Title: CLPS3, Protein CLP1 homolog, Arabidopsis thaliana [Q9SR06]

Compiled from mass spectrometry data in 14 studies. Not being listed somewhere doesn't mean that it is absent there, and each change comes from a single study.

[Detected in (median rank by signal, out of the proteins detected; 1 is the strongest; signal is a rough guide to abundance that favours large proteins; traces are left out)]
- seed | #3600 of 7800 (1 study)
- root | #3500 of 7100 (4 studies, 3400 to 4200)
- seedling | #3200 of 5600 (4 studies, 2600 to 3900)
- whole plant | #5500 of 8500 (2 studies, 4200 to 6900)

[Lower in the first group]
- carbon starvation vs control with carbon, in atg5 knockout, in Arabidopsis thaliana plants: 1.6× (n=4)
- nitrogen starvation vs control with nitrogen, in atg5 knockout, in Arabidopsis thaliana plants: 2.7× (n=4)

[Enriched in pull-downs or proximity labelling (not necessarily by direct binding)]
- AtGRP7 RNA-bait pull-down vs empty beads, in pull-downs with beads from nucleoplasmic protein extract of Arabidopsis thaliana: 2.3× (n=4)
- GBPL3-TurboID-3HA pull-down vs wild-type control pull-down, in streptavidin pull-downs from biotin-treated 7-day-old Arabidopsis thaliana seedlings: quantified only in GBPL3 bait (n=2)
- ACINUS-TurboID vs TurboID-YFP control, in streptavidin pull-downs from 10-day-old Arabidopsis thaliana seedlings: 3.4× (n=3)